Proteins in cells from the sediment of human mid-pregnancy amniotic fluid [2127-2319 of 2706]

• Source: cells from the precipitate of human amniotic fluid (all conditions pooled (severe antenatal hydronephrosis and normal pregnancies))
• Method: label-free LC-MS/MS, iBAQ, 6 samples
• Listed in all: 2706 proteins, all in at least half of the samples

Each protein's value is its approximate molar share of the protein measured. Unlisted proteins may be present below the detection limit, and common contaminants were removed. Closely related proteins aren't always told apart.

UCHL5: 12 ppm, detected in 5 of 6; ACOT1/ACOT2: 12 ppm, detected in 5 of 6; SYAP1: 12 ppm, detected in 4 of 6; MTCH1: 12 ppm, detected in 4 of 6; NT5DC3: 12 ppm, detected in 3 of 6; FAM98B: 12 ppm, detected in 3 of 6; NHERF1: 11 ppm, detected in 4 of 6; TOP2B: 11 ppm, detected in 5 of 6.
TM9SF1: 11 ppm, detected in 4 of 6; AHSG: 11 ppm, detected in 3 of 6; GOSR1: 11 ppm, detected in 3 of 6; SLC38A2: 11 ppm, detected in 4 of 6; C9: 11 ppm, detected in 5 of 6; DGAT1: 11 ppm; CPA4: 11 ppm, detected in 5 of 6; RAP1GDS1: 11 ppm, detected in 5 of 6.
FAM120A: 11 ppm, detected in 5 of 6; KLK14: 11 ppm, detected in 3 of 6; BYSL: 11 ppm; SCO2: 11 ppm, detected in 4 of 6; NAA15: 11 ppm, detected in 4 of 6; HPGD: 11 ppm, detected in 4 of 6; MRPS5: 11 ppm, detected in 5 of 6; FNTA: 11 ppm, detected in 5 of 6.
C8G: 11 ppm, detected in 4 of 6; APP: 11 ppm; LRP1: 11 ppm; OSBPL3: 11 ppm; BMP1: 11 ppm; FUT8: 11 ppm, detected in 4 of 6; PGM1: 11 ppm, detected in 5 of 6; RBM42: 11 ppm, detected in 3 of 6.
SMARCC2: 11 ppm, detected in 4 of 6; CEMIP2: 11 ppm; CYRIB: 11 ppm, detected in 3 of 6; EXOC2: 11 ppm; DDX46: 11 ppm, detected in 4 of 6; RRP1B: 11 ppm, detected in 4 of 6; FUCA1: 11 ppm, detected in 4 of 6; LMAN2L: 11 ppm, detected in 4 of 6.
EPHB2: 11 ppm, detected in 4 of 6; RCN3: 10 ppm, detected in 4 of 6; NAGA: 10 ppm; CRELD1: 10 ppm, detected in 5 of 6; SEC24C: 10 ppm; SPPL2A: 10 ppm, detected in 3 of 6; CSNK1D/CSNK1E: 10 ppm; CHST14: 10 ppm, detected in 5 of 6.
CPM: 10 ppm, detected in 4 of 6; SLK: 10 ppm, detected in 5 of 6; YES1: 10 ppm, detected in 5 of 6; CFL2: 10 ppm, detected in 4 of 6; ATL2: 10 ppm, detected in 4 of 6; SEMA7A: 10 ppm; RAP2B: 10 ppm, detected in 3 of 6; PEG10: 10 ppm, detected in 3 of 6.
HEATR1: 10 ppm; SNX2: 10 ppm; PMVK: 10 ppm, detected in 4 of 6; CAD: 9.9 ppm; EXOSC7: 9.9 ppm, detected in 4 of 6; WDR74: 9.9 ppm, detected in 5 of 6; NUP160: 9.9 ppm; RAB4A: 9.8 ppm.
STX18: 9.8 ppm, detected in 4 of 6; VPS25: 9.8 ppm, detected in 4 of 6; SLC25A20: 9.8 ppm, detected in 4 of 6; ITGB5: 9.7 ppm; ENO2: 9.7 ppm, detected in 5 of 6; PRPF40A: 9.7 ppm, detected in 4 of 6; STX5: 9.6 ppm, detected in 4 of 6; SMARCA4: 9.6 ppm.
GOLPH3: 9.6 ppm, detected in 3 of 6; NME3: 9.6 ppm, detected in 4 of 6; PTPRJ: 9.6 ppm, detected in 4 of 6; ABLIM1: 9.6 ppm, detected in 5 of 6; SNX6: 9.6 ppm, detected in 5 of 6; GYG1: 9.6 ppm, detected in 4 of 6; RAD21: 9.5 ppm, detected in 5 of 6; MGAT1: 9.5 ppm, detected in 5 of 6.
MFGE8: 9.5 ppm, detected in 4 of 6; NADK2: 9.5 ppm, detected in 5 of 6; GLYR1: 9.4 ppm, detected in 5 of 6; NAA10: 9.4 ppm, detected in 3 of 6; YKT6: 9.4 ppm, detected in 4 of 6; HP1BP3: 9.4 ppm, detected in 3 of 6; CNN1: 9.4 ppm, detected in 3 of 6; UTP6: 9.4 ppm, detected in 5 of 6.
PCNP: 9.4 ppm, detected in 4 of 6; EXOSC9: 9.4 ppm, detected in 4 of 6; EFEMP2: 9.3 ppm, detected in 4 of 6; PPP1CC: 9.3 ppm, detected in 5 of 6; SERPINE2: 9.2 ppm, detected in 5 of 6; FXN: 9.2 ppm, detected in 3 of 6; USP39: 9.2 ppm, detected in 5 of 6; EXOSC2: 9.2 ppm, detected in 3 of 6.
GCA: 9.2 ppm, detected in 3 of 6; MPI: 9.1 ppm, detected in 4 of 6; PALM2AKAP2: 9.1 ppm, detected in 5 of 6; ANXA8/ANXA8L1: 9.1 ppm, detected in 3 of 6; CCDC9B: 9.1 ppm, detected in 5 of 6; UPF1: 9 ppm, detected in 5 of 6; UTP15: 9 ppm, detected in 3 of 6; ACO1: 9 ppm, detected in 5 of 6.
MAPK3: 9 ppm, detected in 4 of 6; STRBP: 9 ppm, detected in 5 of 6; NOL6: 8.9 ppm, detected in 4 of 6; CLCC1: 8.9 ppm, detected in 5 of 6; DHRS9: 8.9 ppm, detected in 3 of 6; GPD1L: 8.8 ppm, detected in 3 of 6; CHORDC1: 8.8 ppm, detected in 4 of 6; GTF2I: 8.8 ppm, detected in 4 of 6.
PALS2: 8.8 ppm, detected in 4 of 6; DDAH2: 8.8 ppm, detected in 4 of 6; RRAGC/RRAGD: 8.7 ppm, detected in 5 of 6; PIGS: 8.7 ppm, detected in 3 of 6; DNAJC7: 8.7 ppm, detected in 5 of 6; ERLEC1: 8.6 ppm, detected in 5 of 6; EXOSC1: 8.6 ppm, detected in 3 of 6; PSAT1: 8.6 ppm, detected in 4 of 6.
LACTB2: 8.6 ppm; WDFY1: 8.5 ppm, detected in 4 of 6; SETX: 8.5 ppm, detected in 4 of 6; DNTTIP2: 8.5 ppm, detected in 5 of 6; PELO: 8.5 ppm, detected in 4 of 6; IBA57: 8.4 ppm, detected in 4 of 6; BCS1L: 8.4 ppm, detected in 5 of 6; MTA2: 8.4 ppm, detected in 3 of 6.
OSBPL8: 8.3 ppm; PAIP1: 8.3 ppm, detected in 3 of 6; CTPS1: 8.3 ppm, detected in 4 of 6; RBM10: 8.3 ppm, detected in 5 of 6; DHRS7B: 8.3 ppm, detected in 5 of 6; TPP2: 8.3 ppm; MIA3: 8.3 ppm; WDR5: 8.2 ppm, detected in 4 of 6.
PLTP: 8.2 ppm, detected in 4 of 6; PLCB4: 8.2 ppm, detected in 5 of 6; GCN1: 8.1 ppm; DPP7: 8.1 ppm, detected in 5 of 6; NT5DC2: 8.1 ppm, detected in 3 of 6; BMS1: 8 ppm, detected in 4 of 6; HSD17B8: 8 ppm, detected in 3 of 6; AP3M1: 8 ppm.
PDCD11: 8 ppm; LCLAT1: 8 ppm, detected in 4 of 6; STAT3: 8 ppm, detected in 5 of 6; MICAL2: 7.9 ppm; QSOX1: 7.9 ppm, detected in 5 of 6; NUP153: 7.9 ppm, detected in 3 of 6; B3GNT3: 7.9 ppm, detected in 3 of 6; KCT2: 7.9 ppm, detected in 3 of 6.
PIP4K2C: 7.9 ppm; PPP2CB: 7.8 ppm, detected in 3 of 6; PIN1: 7.8 ppm, detected in 3 of 6; NUP214: 7.8 ppm, detected in 3 of 6; VPS4B: 7.8 ppm, detected in 4 of 6; SAFB2: 7.8 ppm, detected in 5 of 6; BAG6: 7.7 ppm, detected in 5 of 6; PYM1: 7.7 ppm, detected in 3 of 6.
LNPK: 7.6 ppm, detected in 5 of 6; SPINT2: 7.6 ppm, detected in 3 of 6; DDX42: 7.6 ppm, detected in 5 of 6; TIA1: 7.6 ppm, detected in 4 of 6; MASP1: 7.6 ppm, detected in 3 of 6; QSOX2: 7.6 ppm, detected in 5 of 6; TMEM106B: 7.5 ppm, detected in 3 of 6; DERA: 7.5 ppm, detected in 4 of 6.
CTNNBL1: 7.5 ppm, detected in 3 of 6; PALLD: 7.5 ppm, detected in 5 of 6; ACSF2: 7.5 ppm, detected in 4 of 6; ALDH3A2: 7.4 ppm, detected in 3 of 6; HARS1: 7.4 ppm, detected in 4 of 6; SPRYD4: 7.4 ppm, detected in 3 of 6; RPA1: 7.4 ppm, detected in 4 of 6; AXL: 7.3 ppm.
GHITM: 7.3 ppm, detected in 3 of 6; EIF5B: 7.3 ppm, detected in 4 of 6; SPG21: 7.3 ppm, detected in 3 of 6; SH3BP4: 7.3 ppm, detected in 4 of 6; SYVN1: 7.2 ppm, detected in 4 of 6; IMPA1: 7.2 ppm, detected in 5 of 6; ANKLE2: 7.2 ppm, detected in 4 of 6; ATXN2L: 7.2 ppm.
FASTKD2: 7.2 ppm, detected in 5 of 6; TXNRD2: 7.2 ppm, detected in 4 of 6; WFS1: 7.1 ppm, detected in 5 of 6; OLFM4: 7.1 ppm, detected in 4 of 6; SEPTIN8: 7.1 ppm, detected in 4 of 6; NUDT16L1: 7.1 ppm, detected in 4 of 6; NOC4L: 7 ppm, detected in 4 of 6; SURF6: 7 ppm, detected in 5 of 6.
MYO1D: 7 ppm.